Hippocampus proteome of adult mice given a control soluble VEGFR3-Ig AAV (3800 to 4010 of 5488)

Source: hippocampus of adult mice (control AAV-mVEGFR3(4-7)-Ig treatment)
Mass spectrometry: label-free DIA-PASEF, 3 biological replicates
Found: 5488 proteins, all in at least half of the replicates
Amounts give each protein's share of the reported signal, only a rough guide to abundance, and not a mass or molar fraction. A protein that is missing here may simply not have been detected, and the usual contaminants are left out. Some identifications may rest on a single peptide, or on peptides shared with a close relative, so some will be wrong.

3800. Rab2b, Ras-related protein Rab-2B [P59279] | 29 ppm
3801. Pum1, Pumilio homolog 1 [Q80U78] | 29 ppm
3802. Tpd52l1, Tumor protein D53 [O54818] | 28 ppm
3803. Ypel5, Protein yippee-like 5 [P62700] | 28 ppm
3804. Gpr37, Prosaposin receptor GPR37 [Q9QY42] | 28 ppm
3805. Hid1, Protein HID1 [Q8R1F6] | 28 ppm
3806. Pdcd4, Programmed cell death protein 4 [Q61823] | 28 ppm
3807. Tsc22d4, TSC22 domain family protein 4 [Q9EQN3] | 28 ppm
3808. Necap2, Adaptin ear-binding coat-associated protein 2 [Q9D1J1] | 28 ppm
3809. Gas2l1, GAS2-like protein 1 [Q8JZP9] | 28 ppm
3810. Ston2, Stonin-2 [Q8BZ60] | 28 ppm
3811. Rpl35a, Large ribosomal subunit protein eL33 [O55142] | 28 ppm
3812. Ostc, Oligosaccharyltransferase complex subunit OSTC [Q78XF5] | 28 ppm
3813. Atp6ap2, Renin receptor [Q9CYN9] | 28 ppm
3814. Dusp15, Dual specificity protein phosphatase 15 [Q8R4V2] | 28 ppm
3815. Taco1, Translational activator of cytochrome c oxidase 1 [Q8K0Z7] | 28 ppm
3816. Nf2, Merlin [P46662] | 28 ppm
3817. Slc4a8, Electroneutral sodium bicarbonate exchanger 1 [Q8JZR6] | 28 ppm
3818. Mrpl16, Large ribosomal subunit protein uL16m [Q99N93] | 28 ppm
3819. Tmem143, Transmembrane protein 143 [Q8VD26] | 28 ppm
3820. Ccdc124, Coiled-coil domain-containing protein 124 [Q9D8X2] | 28 ppm
3821. Mrpl22, Large ribosomal subunit protein uL22m [Q8BU88] | 28 ppm
3822. GOLGA7B, Golgin subfamily A member 7B [Q9D428] | 28 ppm
3823. Naa30, N-alpha-acetyltransferase 30 [Q8CES0] | 28 ppm
3824. Atp8a2, Phospholipid-transporting ATPase IB [P98200] | 28 ppm
3825. Sap18, Histone deacetylase complex subunit SAP18 [O55128] | 28 ppm
3826. Ppig, Peptidyl-prolyl cis-trans isomerase G [A2AR02] | 28 ppm
3827. Ankrd28, Serine/threonine-protein phosphatase 6 regulatory ankyrin repeat subunit A [Q505D1] | 28 ppm
3828. Ncstn, Nicastrin [P57716] | 28 ppm
3829. Mea1, Male-enhanced antigen 1 [Q64327] | 28 ppm
3830. Cth, Cystathionine gamma-lyase [Q8VCN5] | 28 ppm
3831. Hbs1l, HBS1-like protein [Q69ZS7] | 28 ppm
3832. Aftph, Aftiphilin [Q80WT5] | 28 ppm
3833. Col18a1, Collagen alpha-1(XVIII) chain [P39061] | 28 ppm
3834. Dcaf8, DDB1- and CUL4-associated factor 8 [Q8N7N5] | 28 ppm
3835. Wasf2, Actin-binding protein WASF2 [Q8BH43] | 28 ppm
3836. Mrpl49, Large ribosomal subunit protein mL49 [Q9CQ40] | 28 ppm
3837. Fgd1, FYVE, RhoGEF and PH domain-containing protein 1 [P52734] | 28 ppm
3838. Tigar, Fructose-2,6-bisphosphatase TIGAR [Q8BZA9] | 28 ppm
3839. Ca11, Carbonic anhydrase-related protein 11 [O70354] | 28 ppm
3840. Tmem121b, Transmembrane protein 121B [Q99MX7] | 28 ppm
3841. Pcbp4, Poly(rC)-binding protein 4 [P57724] | 28 ppm
3842. Ylpm1, YLP motif-containing protein 1 [Q9R0I7] | 28 ppm
3843. Poldip3, Polymerase delta-interacting protein 3 [Q8BG81] | 28 ppm
3844. Eefsec, Selenocysteine-specific elongation factor [Q9JHW4] | 28 ppm
3845. Cetn2, Centrin-2 [Q9R1K9] | 28 ppm
3846. Rai1, Retinoic acid-induced protein 1 [Q61818] | 27 ppm
3847. Lurap1, Leucine rich adaptor protein 1 [Q9D6I9] | 27 ppm
3848. Commd1, COMM domain-containing protein 1 [Q8K4M5] | 27 ppm
3849. Ablim3, Actin-binding LIM protein 3 [Q69ZX8] | 27 ppm
3850. Hdhd5, Haloacid dehalogenase-like hydrolase domain-containing 5 [Q91WM2] | 27 ppm
3851. Pigk, GPI-anchor transamidase [Q9CXY9] | 27 ppm
3852. Rpa1, Replication protein A 70 kDa DNA-binding subunit [Q8VEE4] | 27 ppm
3853. Dchs1, Protocadherin-16 [E9PVD3] | 27 ppm
3854. Dgkd, Diacylglycerol kinase delta [E9PUQ8] | 27 ppm
3855. Mrps18b, Small ribosomal subunit protein mS40 [Q99N84] | 27 ppm
3856. Gcc2, GRIP and coiled-coil domain-containing protein 2 [Q8CHG3] | 27 ppm
3857. Ppp1r3f, Protein phosphatase 1 regulatory subunit 3F [Q9JIG4] | 27 ppm
3858. Ssr1, Translocon-associated protein subunit alpha [Q9CY50] | 27 ppm
3859. Arhgap12, Rho GTPase-activating protein 12 [Q8C0D4] | 27 ppm
3860. Tbc1d10a, TBC1 domain family member 10A [P58802] | 27 ppm
3861. Ptrhd1, Putative peptidyl-tRNA hydrolase PTRHD1 [D3Z4S3] | 27 ppm
3862. Zpr1, Zinc finger protein ZPR1 [Q62384] | 27 ppm
3863. Cmc2, COX assembly mitochondrial protein 2 homolog [Q8K199] | 27 ppm
3864. Ube2d3, Ubiquitin-conjugating enzyme E2 D3 [P61079] | 27 ppm
3865. Cacul1, CDK2-associated and cullin domain-containing protein 1 [Q8R0X2] | 27 ppm
3866. Cisd2, CDGSH iron-sulfur domain-containing protein 2 [Q9CQB5] | 27 ppm
3867. Rabggtb, Geranylgeranyl transferase type-2 subunit beta [P53612] | 27 ppm
3868. Bloc1s1, Biogenesis of lysosome-related organelles complex 1 subunit 1 [O55102] | 27 ppm
3869. Mt3, Metallothionein-3 [P28184] | 27 ppm
3870. Prkcd, Protein kinase C delta type [P28867] | 27 ppm
3871. Ppp4r4, Serine/threonine-protein phosphatase 4 regulatory subunit 4 [Q8C0Y0] | 27 ppm
3872. Tbcd, Tubulin-specific chaperone D [Q8BYA0] | 27 ppm
3873. As3mt, Arsenite methyltransferase [Q91WU5] | 27 ppm
3874. Nup155, Nuclear pore complex protein Nup155 [Q99P88] | 27 ppm
3875. Pals1, Protein PALS1 [Q9JLB2] | 27 ppm
3876. Dhdh, Trans-1,2-dihydrobenzene-1,2-diol dehydrogenase [Q9DBB8] | 27 ppm
3877. Plppr2, Phospholipid phosphatase-related protein type 2 [Q8VCY8] | 27 ppm
3878. Sec11a, Signal peptidase complex catalytic subunit SEC11A [Q9R0P6] | 27 ppm
3879. Kng1, Kininogen-1 [O08677] | 27 ppm
3880. Grk3, G protein-coupled receptor kinase 3 [Q3UYH7] | 27 ppm
3881. Als2, Alsin [Q920R0] | 27 ppm
3882. Rmc1, Regulator of MON1-CCZ1 complex [Q8VC42] | 27 ppm
3883. Rnf31, E3 ubiquitin-protein ligase RNF31 [Q924T7] | 27 ppm
3884. Stau2, Double-stranded RNA-binding protein Staufen homolog 2 [Q8CJ67] | 27 ppm
3885. Fbln5, Fibulin-5 [Q9WVH9] | 27 ppm
3886. Sap30bp, SAP30-binding protein [Q02614] | 27 ppm
3887. Ccdc91, Coiled-coil domain-containing protein 91 [Q9D8L5] | 27 ppm
3888. Smcr8, Guanine nucleotide exchange protein SMCR8 [Q3UMB5] | 27 ppm
3889. Rit2, GTP-binding protein Rit2 [P70425] | 27 ppm
3890. Mfge8, Lactadherin [P21956] | 27 ppm
3891. Glrx2, Glutaredoxin-2, mitochondrial [Q923X4] | 27 ppm
3892. Pwp1, Periodic tryptophan protein 1 homolog [Q99LL5] | 27 ppm
3893. Ppp1r12b, Protein phosphatase 1 regulatory subunit 12B [Q8BG95] | 27 ppm
3894. Pgap1, GPI inositol-deacylase [Q3UUQ7] | 27 ppm
3895. Naa11/Naa10, N-alpha-acetyltransferase 11 [Q3UX61] | 27 ppm
3896. Eif2b5, Translation initiation factor eIF2B subunit epsilon [Q8CHW4] | 27 ppm
3897. Mark3, MAP/microtubule affinity-regulating kinase 3 [Q03141] | 27 ppm
3898. Stx4, Syntaxin-4 [P70452] | 27 ppm
3899. Rcbtb2, RCC1 and BTB domain-containing protein 2 [Q99LJ7] | 27 ppm
3900. Psmg3, Proteasome assembly chaperone 3 [Q9CZH3] | 27 ppm
3901. Lsm14a, Protein LSM14 homolog A [Q8K2F8] | 27 ppm
3902. Atp6v1g1, V-type proton ATPase subunit G 1 [Q9CR51] | 27 ppm
3903. Ssu72, RNA polymerase II subunit A C-terminal domain phosphatase SSU72 [Q9CY97] | 27 ppm
3904. Arid1b, AT-rich interactive domain-containing protein 1B [E9Q4N7] | 27 ppm
3905. Itih5, Inter-alpha-trypsin inhibitor heavy chain H5 [Q8BJD1] | 27 ppm
3906. Dmxl1, DmX-like protein 1 [Q6PNC0] | 26 ppm
3907. Eno3, Beta-enolase [P21550] | 26 ppm
3908. Slc4a3, Anion exchange protein 3 [P16283] | 26 ppm
3909. Lama2, Laminin subunit alpha-2 [Q60675] | 26 ppm
3910. Slc25a42, Mitochondrial coenzyme A transporter SLC25A42 [Q8R0Y8] | 26 ppm
3911. Chga, Chromogranin-A [P26339] | 26 ppm
3912. Trappc5, Trafficking protein particle complex subunit 5 [Q9CQA1] | 26 ppm
3913. Enpp4, Bis(5'-adenosyl)-triphosphatase enpp4 [Q8BTJ4] | 26 ppm
3914. Tpbg, Trophoblast glycoprotein [Q9Z0L0] | 26 ppm
3915. Tex2, Testis-expressed protein 2 [Q6ZPJ0] | 26 ppm
3916. Atrn, Attractin [Q9WU60] | 26 ppm
3917. Phf21a, PHD finger protein 21A [Q6ZPK0] | 26 ppm
3918. Kcnb1, Potassium voltage-gated channel subfamily B member 1 [Q03717] | 26 ppm
3919. Ufsp2, Ufm1-specific protease 2 [Q99K23] | 26 ppm
3920. Gm2a, Ganglioside GM2 activator [Q60648] | 26 ppm
3921. Hypk, Huntingtin-interacting protein K [Q9CR41] | 26 ppm
3922. Wdr18, WD repeat-containing protein 18 [Q4VBE8] | 26 ppm
3923. Thumpd1, THUMP domain-containing protein 1 [Q99J36] | 26 ppm
3924. Fam234b, Protein FAM234B [Q8BYI8] | 26 ppm
3925. Nudt17, m7GpppN-mRNA hydrolase NUDT17 [Q9CWD3] | 26 ppm
3926. Acss2, Acetyl-coenzyme A synthetase, cytoplasmic [Q9QXG4] | 26 ppm
3927. Matk, Megakaryocyte-associated tyrosine-protein kinase [P41242] | 26 ppm
3928. Mrpl4, Large ribosomal subunit protein uL4m [Q9DCU6] | 26 ppm
3929. Mrps33, Small ribosomal subunit protein mS33 [Q9D2R8] | 26 ppm
3930. Rbm12, RNA-binding protein 12 [Q8R4X3] | 26 ppm
3931. Vwf, von Willebrand factor [Q8CIZ8] | 26 ppm
3932. Rras, Ras-related protein R-Ras [P10833] | 26 ppm
3933. Aida, Axin interactor, dorsalization-associated protein [Q8C4Q6] | 26 ppm
3934. Ubp1, Upstream-binding protein 1 [Q811S7] | 26 ppm
3935. Lamp5, Lysosome-associated membrane glycoprotein 5 [Q9D387] | 26 ppm
3936. Ddx21, Nucleolar RNA helicase 2 [Q9JIK5] | 26 ppm
3937. Pacs2, Phosphofurin acidic cluster sorting protein 2 [Q3V3Q7] | 26 ppm
3938. Asphd2, Aspartate beta-hydroxylase domain-containing protein 2 [Q80VP9] | 26 ppm
3939. Mtss2, Protein MTSS 2 [Q6P9S0] | 26 ppm
3940. Ppp1r8, Nuclear inhibitor of protein phosphatase 1 [Q8R3G1] | 26 ppm
3941. Ncoa1, Nuclear receptor coactivator 1 [P70365] | 26 ppm
3942. Tor1aip1, Torsin-1A-interacting protein 1 [Q921T2] | 26 ppm
3943. Agt, Angiotensinogen [P11859] | 26 ppm
3944. Ap3b1, AP-3 complex subunit beta-1 [Q9Z1T1] | 26 ppm
3945. Doc2a, Double C2-like domain-containing protein alpha [Q7TNF0] | 26 ppm
3946. Nyap2, Neuronal tyrosine-phosphorylated phosphoinositide-3-kinase adapter 2 [Q8BM65] | 26 ppm
3947. Tubgcp3, Gamma-tubulin complex component 3 [P58854] | 26 ppm
3948. Mkln1, Muskelin [O89050] | 26 ppm
3949. Aldh3a1/Aldh3a2, Aldehyde dehydrogenase, dimeric NADP-preferring [P47739] | 26 ppm
3950. Trappc13, Trafficking protein particle complex subunit 13 [Q3TIR1] | 26 ppm
3951. Samd14, Sterile alpha motif domain-containing protein 14 [Q8K070] | 26 ppm
3952. Jph1, Junctophilin-1 [Q9ET80] | 26 ppm
3953. Kctd8, BTB/POZ domain-containing protein KCTD8 [Q50H33] | 26 ppm
3954. Cnot7, CCR4-NOT transcription complex subunit 7 [Q60809] | 26 ppm
3955. Rab33a, Ras-related protein Rab-33A [P97950] | 26 ppm
3956. Lclat1, Lysocardiolipin acyltransferase 1 [Q3UN02] | 26 ppm
3957. Lpcat1, Lysophosphatidylcholine acyltransferase 1 [Q3TFD2] | 26 ppm
3958. Spryd7, SPRY domain-containing protein 7 [Q3TFQ1] | 26 ppm
3959. Rnf40, E3 ubiquitin-protein ligase BRE1B [Q3U319] | 26 ppm
3960. Nap1l5, Nucleosome assembly protein 1-like 5 [Q9JJF0] | 26 ppm
3961. Rundc3a, RUN domain-containing protein 3A [O08576] | 26 ppm
3962. Ndufaf1, Complex I intermediate-associated protein 30, mitochondrial [Q9CWX2] | 26 ppm
3963. U2surp, U2 snRNP-associated SURP motif-containing protein [Q6NV83] | 26 ppm
3964. Kcnip4, Kv channel-interacting protein 4 [Q6PHZ8] | 26 ppm
3965. Seh1l, Nucleoporin SEH1 [Q8R2U0] | 26 ppm
3966. Ybx1, Y-box-binding protein 1 [P62960] | 26 ppm
3967. Cacna1c, Voltage-dependent L-type calcium channel subunit alpha-1C [Q01815] | 26 ppm
3968. Top2a/Top2b, DNA topoisomerase 2-alpha [Q01320] | 26 ppm
3969. Ralbp1, RalA-binding protein 1 [Q62172] | 26 ppm
3970. Umps, Uridine 5'-monophosphate synthase [P13439] | 26 ppm
3971. Rexo2, Oligoribonuclease, mitochondrial [Q9D8S4] | 26 ppm
3972. Vasp, Vasodilator-stimulated phosphoprotein [P70460] | 25 ppm
3973. Cdkn2d, Cyclin-dependent kinase 4 inhibitor D [Q60773] | 25 ppm
3974. Cnot10, CCR4-NOT transcription complex subunit 10 [Q8BH15] | 25 ppm
3975. Eef1akmt1, EEF1A lysine methyltransferase 1 [Q9CY45] | 25 ppm
3976. Cd44, CD44 antigen [P15379] | 25 ppm
3977. Mmgt1, ER membrane protein complex subunit 5 [Q8K273] | 25 ppm
3978. Plxnc1, Plexin-C1 [Q9QZC2] | 25 ppm
3979. Grk6, G protein-coupled receptor kinase 6 [O70293] | 25 ppm
3980. Miga2, Mitoguardin 2 [Q8BK03] | 25 ppm
3981. Rbm4/Rbm4b, RNA-binding protein 4 [Q8C7Q4] | 25 ppm
3982. Mcub, Calcium uniporter regulatory subunit MCUb, mitochondrial [Q810S1] | 25 ppm
3983. Peli1, E3 ubiquitin-protein ligase pellino homolog 1 [Q8C669] | 25 ppm
3984. Elmo1, Engulfment and cell motility protein 1 [Q8BPU7] | 25 ppm
3985. Ttc19, Tetratricopeptide repeat protein 19, mitochondrial [Q8CC21] | 25 ppm
3986. Rbfox3, RNA binding protein fox-1 homolog 3 [Q8BIF2] | 25 ppm
3987. Aldh1a2, Retinal dehydrogenase 2 [Q62148] | 25 ppm
3988. Psmb10, Proteasome subunit beta type-10 [O35955] | 25 ppm
3989. Gapdhs, Glyceraldehyde-3-phosphate dehydrogenase, testis-specific [Q64467] | 25 ppm
3990. Larp6, La-related protein 6 [Q8BN59] | 25 ppm
3991. Arhgap17, Rho GTPase-activating protein 17 [Q3UIA2] | 25 ppm
3992. Mrpl45, Large ribosomal subunit protein mL45 [Q9D0Q7] | 25 ppm
3993. Pds5b, Sister chromatid cohesion protein PDS5 homolog B [Q4VA53] | 25 ppm
3994. Kifap3, Kinesin-associated protein 3 [P70188] | 25 ppm
3995. Ppp6r1, Serine/threonine-protein phosphatase 6 regulatory subunit 1 [Q7TSI3] | 25 ppm
3996. Pex14, Peroxisomal membrane protein PEX14 [Q9R0A0] | 25 ppm
3997. Selenoo, Protein adenylyltransferase SelO, mitochondrial [Q9DBC0] | 25 ppm
3998. Pdzd11, PDZ domain-containing protein 11 [Q9CZG9] | 25 ppm
3999. Parp1, Poly [ADP-ribose] polymerase 1 [P11103] | 25 ppm
4000. Mrpl37, Large ribosomal subunit protein mL37 [Q921S7] | 25 ppm
4001. Sema7a, Semaphorin-7A [Q9QUR8] | 25 ppm
4002. Snx11, Sorting nexin-11 [Q91WL6] | 25 ppm
4003. Morn4, MORN repeat-containing protein 4 [Q6PGF2] | 25 ppm
4004. Vps26c, Vacuolar protein sorting-associated protein 26C [O35075] | 25 ppm
4005. Ptprk, Receptor-type tyrosine-protein phosphatase kappa [P35822] | 25 ppm
4006. Osbpl10, Oxysterol-binding protein-related protein 10 [S4R1M9] | 25 ppm
4007. Agbl4, Cytosolic carboxypeptidase 6 [Q09LZ8] | 25 ppm
4008. Fibcd1, Fibrinogen C domain-containing protein 1 [A2AV25] | 25 ppm
4009. Rap2c, Ras-related protein Rap-2c [Q8BU31] | 25 ppm
4010. Tubgcp2, Gamma-tubulin complex component 2 [Q921G8] | 25 ppm